**SLC8A2 (Sodium/calcium exchanger 1), Bos taurus**

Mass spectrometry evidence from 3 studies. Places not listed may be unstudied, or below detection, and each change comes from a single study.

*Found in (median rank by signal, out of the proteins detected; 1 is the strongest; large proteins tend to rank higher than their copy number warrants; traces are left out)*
- cerebral cortex: no. 370 of 1200 (1 study)
- arcuate nucleus: no. 1600 of 4300 (1 study)
- anterior pituitary: no. 2300 of 3800 (1 study)

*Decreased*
- high plane of nutrition vs moderate plane of nutrition — anterior pituitary gland of 21-week-old Angus heifer calves — 1.8-fold (n=12)